== Depdc1a (DEP domain-containing protein 1A) in Mus musculus [Q8CIG0] ==

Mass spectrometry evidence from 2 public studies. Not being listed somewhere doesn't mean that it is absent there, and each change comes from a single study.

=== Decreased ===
- Ctu1 knockout vs control, both with 50 nM rapamycin [mouse EPP2 pancreatic cancer cells with doxycycline-induced Cas9]: 1.6× (n=5)
- 50 nM rapamycin (40 h) vs DMSO in Ctu1 knockout cells [mouse EPP2 pancreatic cancer cells with doxycycline-induced Cas9]: 2× (n=5)

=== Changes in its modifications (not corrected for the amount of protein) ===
- S110 phosphorylation (Q8CIG0): day 3 vs day 1 after plating, Erk1 R84H [mouse NIH3T3 cell clones stably expressing human Erk1]: 2.4× lower (n=3)